## LOC100781644 (Cupin_2 domain-containing protein), Glycine max

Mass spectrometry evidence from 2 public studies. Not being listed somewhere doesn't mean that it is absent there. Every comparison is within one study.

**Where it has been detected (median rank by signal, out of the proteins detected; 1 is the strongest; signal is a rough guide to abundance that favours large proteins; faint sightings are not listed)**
- leaf — #660 of 7200 (1 study)
- root — #3500 of 5500 (1 study)

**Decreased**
- flooding (2 days) vs non-flooded, in wild type — roots including hypocotyl of 4-day-old soybean seedlings, cultivar Enrei — 1.8x (n=3)